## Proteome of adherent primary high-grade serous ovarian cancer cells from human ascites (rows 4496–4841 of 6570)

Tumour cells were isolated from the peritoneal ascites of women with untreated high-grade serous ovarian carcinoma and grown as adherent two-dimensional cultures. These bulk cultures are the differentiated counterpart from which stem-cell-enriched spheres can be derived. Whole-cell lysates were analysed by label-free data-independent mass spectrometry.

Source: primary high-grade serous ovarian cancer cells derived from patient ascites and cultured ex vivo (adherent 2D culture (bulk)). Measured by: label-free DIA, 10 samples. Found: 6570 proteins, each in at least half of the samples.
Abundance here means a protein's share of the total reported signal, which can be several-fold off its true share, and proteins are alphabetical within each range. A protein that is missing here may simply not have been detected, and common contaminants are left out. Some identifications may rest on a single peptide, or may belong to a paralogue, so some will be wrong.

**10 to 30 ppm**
- ACAD11 (Acyl-CoA dehydrogenase family member 11) [Q709F0]
- ACSL5 (Long-chain-fatty-acid--CoA ligase 5) [Q9ULC5]
- ADISSP (Adipose-secreted signaling protein) [Q9GZN8]
- AFTPH (Aftiphilin) [Q6ULP2]
- ALKBH5 (RNA demethylase ALKBH5) [Q6P6C2]
- ANAPC1 (Anaphase-promoting complex subunit 1) [Q9H1A4]
- ANAPC4 (Anaphase-promoting complex subunit 4) [Q9UJX5]
- ANKIB1 (Ankyrin repeat and IBR domain-containing protein 1) [Q9P2G1]
- ANKMY2 (Ankyrin repeat and MYND domain-containing protein 2) [Q8IV38]
- ANKRD28 (Serine/threonine-protein phosphatase 6 regulatory ankyrin repeat subunit A) [O15084]
- ANO6 (Anoctamin-6) [Q4KMQ2]
- ARFIP2 (Arfaptin-2) [P53365]
- ARFRP1 (ADP-ribosylation factor-related protein 1) [Q13795]
- ARHGAP10 (Rho GTPase-activating protein 10) [A1A4S6]
- ARHGEF10 (Rho guanine nucleotide exchange factor 10) [O15013]
- ARHGEF17 (Rho guanine nucleotide exchange factor 17) [Q96PE2]
- ARK2N (Protein ARK2N) [Q96B23]
- ARL6IP4 (ADP-ribosylation factor-like protein 6-interacting protein 4) [Q66PJ3]
- ATG13 (Autophagy-related protein 13) [O75143]
- ATRN (Attractin) [O75882]
- B4GALT5 (Beta-1,4-galactosyltransferase 5) [O43286]
- BRAP (BRCA1-associated protein) [Q7Z569]
- BRD9 (Bromodomain-containing protein 9) [Q9H8M2]
- C17orf75 (Protein Njmu-R1) [Q9HAS0]
- C1RL (Complement C1r subcomponent-like protein) [Q9NZP8]
- CA2 (Carbonic anhydrase 2) [P00918]
- CACTIN (Splicing factor Cactin) [Q8WUQ7]
- CALCOCO1 (Calcium-binding and coiled-coil domain-containing protein 1) [Q9P1Z2]
- CARD6 (Caspase recruitment domain-containing protein 6) [Q9BX69]
- CASP6 (Caspase-6) [P55212]
- CBR4 (3-oxoacyl-[acyl-carrier-protein] reductase) [Q8N4T8]
- CCDC85B (Coiled-coil domain-containing protein 85B) [Q15834]
- CCDC86 (Coiled-coil domain-containing protein 86) [Q9H6F5]
- CCDC9B (Coiled-coil domain-containing protein 9B) [Q6ZUT6]
- CCNT1 (Cyclin-T1) [O60563]
- CCNYL1 (Cyclin-Y-like protein 1) [Q8N7R7]
- CD2BP2 (CD2 antigen cytoplasmic tail-binding protein 2) [O95400]
- CDC123 (Translation initiation factor eIF2 assembly protein) [O75794]
- CDK14 (Cyclin-dependent kinase 14) [O94921]
- CDK2 (Cyclin-dependent kinase 2) [P24941]
- CDS2 (Phosphatidate cytidylyltransferase 2) [O95674]
- CEBPZ (CCAAT/enhancer-binding protein zeta) [Q03701]
- CEMIP (Cell migration-inducing and hyaluronan-binding protein) [Q8WUJ3]
- CEMIP2 (Cell surface hyaluronidase CEMIP2) [Q9UHN6]
- CENPV (Centromere protein V) [Q7Z7K6]
- CEP131 (Centrosomal protein of 131 kDa) [Q9UPN4]
- CES2 (Cocaine esterase) [O00748]
- CETN2 (Centrin-2) [P41208]
- CHD5 (Chromodomain-helicase-DNA-binding protein 5) [Q8TDI0]
- CIAO2A (Cytosolic iron-sulfur assembly component 2A) [Q9H5X1]
- CLGN (Calmegin) [O14967]
- CLN6 (Ceroid-lipofuscinosis neuronal protein 6) [Q9NWW5]
- CMSS1 (Protein CMSS1) [Q9BQ75]
- CNOT10 (CCR4-NOT transcription complex subunit 10) [Q9H9A5]
- CNOT7 (CCR4-NOT transcription complex subunit 7) [Q9UIV1]
- COL4A2 (Collagen alpha-2(IV) chain) [P08572]
- COPS7B (COP9 signalosome complex subunit 7b) [Q9H9Q2]
- CPE (Carboxypeptidase E) [P16870]
- CPNE2 (Copine-2) [Q96FN4]
- CPS1 (Carbamoyl-phosphate synthase [ammonia], mitochondrial) [P31327]
- CRABP2 (Cellular retinoic acid-binding protein 2) [P29373]
- CRB2 (Protein crumbs homolog 2) [Q5IJ48]
- CRELD1 (Protein disulfide isomerase CRELD1) [Q96HD1]
- CRLF3 (Cytokine receptor-like factor 3) [Q8IUI8]
- CSTF2T (Cleavage stimulation factor subunit 2 tau variant) [Q9H0L4]
- CTH (Cystathionine gamma-lyase) [P32929]
- CXorf38 (Uncharacterized protein CXorf38) [Q8TB03]
- CYP2U1 (Cytochrome P450 2U1) [Q7Z449]
- DAGLB (Diacylglycerol lipase-beta) [Q8NCG7]
- DCTN6 (Dynactin subunit 6) [O00399]
- DGKA (Diacylglycerol kinase alpha) [P23743]
- DHPS (Deoxyhypusine synthase) [P49366]
- DHX37 (Probable ATP-dependent RNA helicase DHX37) [Q8IY37]
- DHX38 (Pre-mRNA-splicing factor ATP-dependent RNA helicase PRP16) [Q92620]
- DIAPH2 (Protein diaphanous homolog 2) [O60879]
- DIDO1 (Death-inducer obliterator 1) [Q9BTC0]
- DNAJC16 (DnaJ homolog subfamily C member 16) [Q9Y2G8]
- DNAJC17 (DnaJ homolog subfamily C member 17) [Q9NVM6]
- DNAJC5 (DnaJ homolog subfamily C member 5) [Q9H3Z4]
- DPP9 (Dipeptidyl peptidase 9) [Q86TI2]
- EFNB2 (Ephrin-B2) [P52799]
- EIF1B (Eukaryotic translation initiation factor 1b) [O60739]
- EIF4ENIF1 (Eukaryotic translation initiation factor 4E transporter) [Q9NRA8]
- EMC9 (ER membrane protein complex subunit 9) [Q9Y3B6]
- ENG (Endoglin) [P17813]
- ENTPD7 (Ectonucleoside triphosphate diphosphohydrolase 7) [Q9NQZ7]
- ERCC2 (General transcription and DNA repair factor IIH helicase subunit XPD) [P18074]
- ERCC3 (General transcription and DNA repair factor IIH helicase/translocase subunit XPB) [P19447]
- EXOSC10 (Exosome complex component 10) [Q01780]
- EXOSC4 (Exosome complex component RRP41) [Q9NPD3]
- FAM186B (Protein FAM186B) [Q8IYM0]
- FAM83H (Protein FAM83H) [Q6ZRV2]
- FAM91A1 (Protein FAM91A1) [Q658Y4]
- FASTKD2 (FAST kinase domain-containing protein 2, mitochondrial) [Q9NYY8]
- FBXL18 (F-box/LRR-repeat protein 18) [Q96ME1]
- FDX2 (Ferredoxin-2, mitochondrial) [Q6P4F2]
- FEZ2 (Fasciculation and elongation protein zeta-2) [Q9UHY8]
- FMNL3 (Formin-like protein 3) [Q8IVF7]
- FRMD8 (FERM domain-containing protein 8) [Q9BZ67]
- FSTL1 (Follistatin-related protein 1) [Q12841]
- FTMT (Ferritin, mitochondrial) [Q8N4E7]
- FYN (Tyrosine-protein kinase Fyn) [P06241]
- GALK2 (N-acetylgalactosamine kinase) [Q01415]
- GAMT (Guanidinoacetate N-methyltransferase) [Q14353]
- GATAD2B (Transcriptional repressor p66-beta) [Q8WXI9]
- GHDC (GH3 domain-containing protein) [Q8N2G8]
- GIT2 (ARF GTPase-activating protein GIT2) [Q14161]
- GLE1 (mRNA export factor GLE1) [Q53GS7]
- GLMN (Glomulin) [Q92990]
- GLT8D2 (Glycosyltransferase 8 domain-containing protein 2) [Q9H1C3]
- GNG2 (Guanine nucleotide-binding protein G(I)/G(S)/G(O) subunit gamma-2) [P59768]
- GSK3A (Glycogen synthase kinase-3 alpha) [P49840]
- GSKIP (GSK3B-interacting protein) [Q9P0R6]
- GTF2H5 (General transcription factor IIH subunit 5) [Q6ZYL4]
- GTF3C5 (General transcription factor 3C polypeptide 5) [Q9Y5Q8]
- HABP4 (Intracellular hyaluronan-binding protein 4) [Q5JVS0]
- HACD2 (Very-long-chain (3R)-3-hydroxyacyl-CoA dehydratase 2) [Q6Y1H2]
- HDAC3 (Histone deacetylase 3) [O15379]
- HDAC7 (Histone deacetylase 7) [Q8WUI4]
- HDHD2 (Haloacid dehalogenase-like hydrolase domain-containing protein 2) [Q9H0R4]
- HEATR5A (HEAT repeat-containing protein 5A) [Q86XA9]
- HIRA (Protein HIRA) [P54198]
- HPS5 (BLOC-2 complex member HPS5) [Q9UPZ3]
- HSDL1 (Inactive hydroxysteroid dehydrogenase-like protein 1) [Q3SXM5]
- HTATSF1 (17S U2 SnRNP complex component HTATSF1) [O43719]
- IFNGR1 (Interferon gamma receptor 1) [P15260]
- IGFBP2 (Insulin-like growth factor-binding protein 2) [P18065]
- INTS7 (Integrator complex subunit 7) [Q9NVH2]
- IRS1 (Insulin receptor substrate 1) [P35568]
- ISCA1 (Iron-sulfur cluster assembly 1 homolog, mitochondrial) [Q9BUE6]
- ISYNA1 (Inositol-3-phosphate synthase 1) [Q9NPH2]
- ITGA1 (Integrin alpha-1) [P56199]
- JUND (Transcription factor JunD) [P17535]
- KANK1 (KN motif and ankyrin repeat domain-containing protein 1) [Q14678]
- KCTD21 (BTB/POZ domain-containing protein KCTD21) [Q4G0X4]
- KDM2A (Lysine-specific demethylase 2A) [Q9Y2K7]
- KIAA1191 (Putative monooxygenase p33MONOX) [Q96A73]
- KIF1B (Kinesin-like protein KIF1B) [O60333]
- KIF2C (Kinesin-like protein KIF2C) [Q99661]
- KTI12 (Protein KTI12 homolog) [Q96EK9]
- LARP6 (La-related protein 6) [Q9BRS8]
- LCN2 (Neutrophil gelatinase-associated lipocalin) [P80188]
- LIMCH1 (LIM and calponin homology domains-containing protein 1) [Q9UPQ0]
- LMBRD1 (Lysosomal cobalamin transport escort protein LMBD1) [Q9NUN5]
- LOXL2 (Lysyl oxidase homolog 2) [Q9Y4K0]
- LPCAT2 (Lysophosphatidylcholine acyltransferase 2) [Q7L5N7]
- LPIN1 (Phosphatidate phosphatase LPIN1) [Q14693]
- LRCH3 (DISP complex protein LRCH3) [Q96II8]
- LRCH4 (Leucine-rich repeat and calponin homology domain-containing protein 4) [O75427]
- LRP8 (Low-density lipoprotein receptor-related protein 8) [Q14114]
- LRRC8C (Volume-regulated anion channel subunit LRRC8C) [Q8TDW0]
- LYAR (Cell growth-regulating nucleolar protein) [Q9NX58]
- MACROD1 (ADP-ribose glycohydrolase MACROD1) [Q9BQ69]
- MAD1L1 (Mitotic spindle assembly checkpoint protein MAD1) [Q9Y6D9]
- MAP2 (Microtubule-associated protein 2) [P11137]
- MAP2K6 (Dual specificity mitogen-activated protein kinase kinase 6) [P52564]
- MAP2K7 (Dual specificity mitogen-activated protein kinase kinase 7) [O14733]
- MARS2 (Methionine--tRNA ligase, mitochondrial) [Q96GW9]
- MB21D2 (Nucleotidyltransferase MB21D2) [Q8IYB1]
- MBD1 (Methyl-CpG-binding domain protein 1) [Q9UIS9]
- MBLAC2 (Acyl-coenzyme A thioesterase MBLAC2) [Q68D91]
- MDC1 (Mediator of DNA damage checkpoint protein 1) [Q14676]
- MED14 (Mediator of RNA polymerase II transcription subunit 14) [O60244]
- MED17 (Mediator of RNA polymerase II transcription subunit 17) [Q9NVC6]
- METTL1 (tRNA (guanine-N(7)-)-methyltransferase) [Q9UBP6]
- METTL9 (Protein-L-histidine N-pros-methyltransferase) [Q9H1A3]
- MFAP1 (Microfibrillar-associated protein 1) [P55081]
- MGAT4B (Alpha-1,3-mannosyl-glycoprotein 4-beta-N-acetylglucosaminyltransferase B) [Q9UQ53]
- MGST3 (Glutathione S-transferase 3, mitochondrial) [O14880]
- MINK1 (Misshapen-like kinase 1) [Q8N4C8]
- MOB1A (MOB kinase activator 1A) [Q9H8S9]
- MPV17 (Mitochondrial inner membrane protein Mpv17) [P39210]
- MRPL18 (Large ribosomal subunit protein uL18m) [Q9H0U6]
- MRPL32 (Large ribosomal subunit protein bL32m) [Q9BYC8]
- MRPS14 (Small ribosomal subunit protein uS14m) [O60783]
- MRPS30 (Large ribosomal subunit protein mL65) [Q9NP92]
- MSRA (Mitochondrial peptide methionine sulfoxide reductase) [Q9UJ68]
- MTA1 (Metastasis-associated protein MTA1) [Q13330]
- MTHFS (5-formyltetrahydrofolate cyclo-ligase) [P49914]
- MX2 (Interferon-induced GTP-binding protein Mx2) [P20592]
- NBL1 (Neuroblastoma suppressor of tumorigenicity 1) [P41271]
- NCK2 (Cytoplasmic protein NCK2) [O43639]
- NCOA7 (Nuclear receptor coactivator 7) [Q8NI08]
- NFIX (Nuclear factor 1 X-type) [Q14938]
- NHLRC3 (NHL repeat-containing protein 3) [Q5JS37]
- NHSL3 (NHS-like protein 3) [Q9P206]
- NME6 (Nucleoside diphosphate kinase 6) [O75414]
- NME7 (Nucleoside diphosphate kinase homolog 7) [Q9Y5B8]
- NMES1 (Normal mucosa of esophagus-specific gene 1 protein) [Q9C002]
- NMT2 (Glycylpeptide N-tetradecanoyltransferase 2) [O60551]
- NOLC1 (Nucleolar and coiled-body phosphoprotein 1) [Q14978]
- NOSIP (Nitric oxide synthase-interacting protein) [Q9Y314]
- NSUN5 (28S rRNA (cytosine-C(5))-methyltransferase) [Q96P11]
- NUBPL (Iron-sulfur cluster transfer protein NUBPL) [Q8TB37]
- NUDT14 (Uridine diphosphate glucose pyrophosphatase NUDT14) [O95848]
- NUP160 (Nuclear pore complex protein Nup160) [Q12769]
- OLFML3 (Olfactomedin-like protein 3) [Q9NRN5]
- ORC1 (Origin recognition complex subunit 1) [Q13415]
- OSBPL2 (Oxysterol-binding protein-related protein 2) [Q9H1P3]
- OSBPL5 (Oxysterol-binding protein-related protein 5) [Q9H0X9]
- OSMR (Oncostatin-M-specific receptor subunit beta) [Q99650]
- OTULINL (Inactive ubiquitin thioesterase OTULINL) [Q9NUU6]
- P3H3 (Prolyl 3-hydroxylase 3) [Q8IVL6]
- P4HA3 (Prolyl 4-hydroxylase subunit alpha-3) [Q7Z4N8]
- PACSIN3 (Protein kinase C and casein kinase substrate in neurons protein 3) [Q9UKS6]
- PAM (Peptidyl-glycine alpha-amidating monooxygenase) [P19021]
- PARS2 (Probable proline--tRNA ligase, mitochondrial) [Q7L3T8]
- PCDH7 (Protocadherin-7) [O60245]
- PCF11 (Pre-mRNA cleavage complex 2 protein Pcf11) [O94913]
- PCYOX1L (Prenylcysteine oxidase 1-like) [Q8NBM8]
- PDE3A (cGMP-inhibited 3',5'-cyclic phosphodiesterase 3A) [Q14432]
- PDE4DIP (Myomegalin) [Q5VU43]
- PELO (Protein pelota homolog) [Q9BRX2]
- PET117 (Protein PET117 homolog, mitochondrial) [Q6UWS5]
- PEX1 (Peroxisomal ATPase PEX1) [O43933]
- PEX11B (Peroxisomal membrane protein 11B) [O96011]
- PEX3 (Peroxisomal biogenesis factor 3) [P56589]
- PHLDB1 (Pleckstrin homology-like domain family B member 1) [Q86UU1]
- PIK3R2 (Phosphatidylinositol 3-kinase regulatory subunit beta) [O00459]
- PIN4 (Peptidyl-prolyl cis-trans isomerase NIMA-interacting 4) [Q9Y237]
- PITPNM3 (Membrane-associated phosphatidylinositol transfer protein 3) [Q9BZ71]
- PKP4 (Plakophilin-4) [Q99569]
- PLBD1 (Phospholipase B-like 1) [Q6P4A8]
- PLD1 (Phospholipase D1) [Q13393]
- PLXNB1 (Plexin-B1) [O43157]
- PNPLA4 (Patatin-like phospholipase domain-containing protein 4) [P41247]
- PODXL (Podocalyxin) [O00592]
- POLD1 (DNA polymerase delta catalytic subunit) [P28340]
- POLR1A (DNA-directed RNA polymerase I subunit RPA1) [O95602]
- POLR1G (DNA-directed RNA polymerase I subunit RPA34) [O15446]
- POLR2G (DNA-directed RNA polymerase II subunit RPB7) [P62487]
- POLRMT (DNA-directed RNA polymerase, mitochondrial) [O00411]
- PPAT (Amidophosphoribosyltransferase) [Q06203]
- PPFIA4 (Liprin-alpha-4) [O75335]
- PPOX (Protoporphyrinogen oxidase) [P50336]
- PPP4R3B (Serine/threonine-protein phosphatase 4 regulatory subunit 3B) [Q5MIZ7]
- PREPL (Prolyl endopeptidase-like) [Q4J6C6]
- PRKG1 (cGMP-dependent protein kinase 1) [Q13976]
- PRXL2B (Prostamide/prostaglandin F synthase) [Q8TBF2]
- PSMG2 (Proteasome assembly chaperone 2) [Q969U7]
- PTPN14 (Tyrosine-protein phosphatase non-receptor type 14) [Q15678]
- QPCTL (Glutaminyl-peptide cyclotransferase-like protein) [Q9NXS2]
- QRSL1 (Glutamyl-tRNA(Gln) amidotransferase subunit A, mitochondrial) [Q9H0R6]
- QTRT1 (Queuine tRNA-ribosyltransferase catalytic subunit 1) [Q9BXR0]
- R3HCC1 (R3H and coiled-coil domain-containing protein 1) [Q9Y3T6]
- RABEPK (Rab9 effector protein with kelch motifs) [Q7Z6M1]
- RABGAP1 (Rab GTPase-activating protein 1) [Q9Y3P9]
- RABIF (Guanine nucleotide exchange factor MSS4) [P47224]
- RANBP10 (Ran-binding protein 10) [Q6VN20]
- RAP2C (Ras-related protein Rap-2c) [Q9Y3L5]
- RBM10 (RNA-binding protein 10) [P98175]
- RBM26 (RNA-binding protein 26) [Q5T8P6]
- RBM45 (RNA-binding protein 45) [Q8IUH3]
- RCOR3 (REST corepressor 3) [Q9P2K3]
- RGPD4 (RanBP2-like and GRIP domain-containing protein 4) [Q7Z3J3]
- RIOX1 (Ribosomal oxygenase 1) [Q9H6W3]
- RIPK2 (Receptor-interacting serine/threonine-protein kinase 2) [O43353]
- RNF5 (E3 ubiquitin-protein ligase RNF5) [Q99942]
- RPIA (Ribose-5-phosphate isomerase) [P49247]
- RPP40 (Ribonuclease P protein subunit p40) [O75818]
- RRM2B (Ribonucleoside-diphosphate reductase subunit M2 B) [Q7LG56]
- RRP7A (Ribosomal RNA-processing protein 7 homolog A) [Q9Y3A4]
- RUNX1 (Runt-related transcription factor 1) [Q01196]
- SARAF (Store-operated calcium entry-associated regulatory factor) [Q96BY9]
- SBF1 (Myotubularin-related protein 5) [O95248]
- SCAF1 (Splicing factor, arginine/serine-rich 19) [Q9H7N4]
- SCOC (Short coiled-coil protein) [Q9UIL1]
- SEC11C (Signal peptidase complex catalytic subunit SEC11C) [Q9BY50]
- SELENOH (Selenoprotein H) [Q8IZQ5]
- SFN (14-3-3 protein sigma) [P31947]
- SH3BP4 (SH3 domain-binding protein 4) [Q9P0V3]
- SH3D19 (SH3 domain-containing protein 19) [Q5HYK7]
- SIPA1L1 (Signal-induced proliferation-associated 1-like protein 1) [O43166]
- SLC11A2 (Natural resistance-associated macrophage protein 2) [P49281]
- SLC2A6 (Solute carrier family 2, facilitated glucose transporter member 6) [Q9UGQ3]
- SLC39A10 (Zinc transporter ZIP10) [Q9ULF5]
- SLC9A1 (Sodium/hydrogen exchanger 1) [P19634]
- SLMAP (Sarcolemmal membrane-associated protein) [Q14BN4]
- SMARCA1 (SWI/SNF-related matrix-associated actin-dependent regulator of chromatin subfamily A member 1) [P28370]
- SMARCAD1 (SWI/SNF-related matrix-associated actin-dependent regulator of chromatin subfamily A containing DEAD/H box 1) [Q9H4L7]
- SNCA (Alpha-synuclein) [P37840]
- SNX27 (Sorting nexin-27) [Q96L92]
- SPC25 (Kinetochore protein Spc25) [Q9HBM1]
- SPECC1 (Cytospin-B) [Q5M775]
- SPINT1 (Kunitz-type protease inhibitor 1) [O43278]
- SPRY4 (Protein sprouty homolog 4) [Q9C004]
- SPTBN2 (Spectrin beta chain, non-erythrocytic 2) [O15020]
- ST3GAL1 (CMP-N-acetylneuraminate-beta-galactosamide-alpha-2,3-sialyltransferase 1) [Q11201]
- ST7 (Suppressor of tumorigenicity 7 protein) [Q9NRC1]
- STIM2 (Stromal interaction molecule 2) [Q9P246]
- STK11IP (Serine/threonine-protein kinase 11-interacting protein) [Q8N1F8]
- STX10 (Syntaxin-10) [O60499]
- STXBP5 (Syntaxin-binding protein 5) [Q5T5C0]
- SULF1 (Extracellular sulfatase Sulf-1) [Q8IWU6]
- SUN1 (SUN domain-containing protein 1) [O94901]
- SYNPO (Synaptopodin) [Q8N3V7]
- TAGLN3 (Transgelin-3) [Q9UI15]
- TAOK2 (Serine/threonine-protein kinase TAO2) [Q9UL54]
- TAOK3 (Serine/threonine-protein kinase TAO3) [Q9H2K8]
- TBC1D10B (TBC1 domain family member 10B) [Q4KMP7]
- TCAF1 (TRPM8 channel-associated factor 1) [Q9Y4C2]
- TCP11L1 (T-complex protein 11-like protein 1) [Q9NUJ3]
- TFPI (Tissue factor pathway inhibitor) [P10646]
- THEM4 (Acyl-coenzyme A thioesterase THEM4) [Q5T1C6]
- THTPA (Thiamine-triphosphatase) [Q9BU02]
- TIMM10 (Mitochondrial import inner membrane translocase subunit Tim10) [P62072]
- TIMM29 (Mitochondrial import inner membrane translocase subunit Tim29) [Q9BSF4]
- TMCO3 (Transmembrane and coiled-coil domain-containing protein 3) [Q6UWJ1]
- TMEM223 (Transmembrane protein 223) [A0PJW6]
- TMEM98 (Transmembrane protein 98) [Q9Y2Y6]
- TMLHE (Trimethyllysine dioxygenase, mitochondrial) [Q9NVH6]
- TNFAIP2 (Tumor necrosis factor alpha-induced protein 2) [Q03169]
- TNFAIP8 (Tumor necrosis factor alpha-induced protein 8) [O95379]
- TNPO3 (Transportin-3) [Q9Y5L0]
- TOX4 (TOX high mobility group box family member 4) [O94842]
- TPCN1 (Two pore channel protein 1) [Q9ULQ1]
- TRAPPC11 (Trafficking protein particle complex subunit 11) [Q7Z392]
- TRAPPC13 (Trafficking protein particle complex subunit 13) [A5PLN9]
- TRIM14 (Tripartite motif-containing protein 14) [Q14142]
- TRIM16 (Tripartite motif-containing protein 16) [O95361]
- TRIR (Telomerase RNA component interacting RNase) [Q9BQ61]
- TRMT6 (tRNA (adenine(58)-N(1))-methyltransferase non-catalytic subunit TRM6) [Q9UJA5]
- TSPAN9 (Tetraspanin-9) [O75954]
- TTC13 (Tetratricopeptide repeat protein 13) [Q8NBP0]
- TTC4 (Tetratricopeptide repeat protein 4) [O95801]
- UBE2F (NEDD8-conjugating enzyme UBE2F) [Q969M7]
- UBE2Q1 (Ubiquitin-conjugating enzyme E2 Q1) [Q7Z7E8]
- UQCC3 (Ubiquinol-cytochrome-c reductase complex assembly factor 3) [Q6UW78]
- USP33 (Ubiquitin carboxyl-terminal hydrolase 33) [Q8TEY7]
- VLDLR (Very low-density lipoprotein receptor) [P98155]
- VMA22 (Vacuolar ATPase assembly protein VMA22) [Q96NT0]
- VPS13C (Intermembrane lipid transfer protein VPS13C) [Q709C8]
- VPS50 (Syndetin) [Q96JG6]
- VWA5A (von Willebrand factor A domain-containing protein 5A) [O00534]
- WAPL (Wings apart-like protein homolog) [Q7Z5K2]
- WDR41 (WD repeat-containing protein 41) [Q9HAD4]
- WDR74 (WD repeat-containing protein 74) [Q6RFH5]
- WIPF1 (WAS/WASL-interacting protein family member 1) [O43516]
- YPEL5 (Protein yippee-like 5) [P62699]
- ZBTB7A (Zinc finger and BTB domain-containing protein 7A) [O95365]
- ZC3H13 (Zinc finger CCCH domain-containing protein 13) [Q5T200]
- ZC3H18 (Zinc finger CCCH domain-containing protein 18) [Q86VM9]
- ZFYVE26 (Zinc finger FYVE domain-containing protein 26) [Q68DK2]
- ZMYND8 (MYND-type zinc finger-containing chromatin reader ZMYND8) [Q9ULU4]
- ZNF579 (Zinc finger protein 579) [Q8NAF0]
- ZNF598 (E3 ubiquitin-protein ligase ZNF598) [Q86UK7]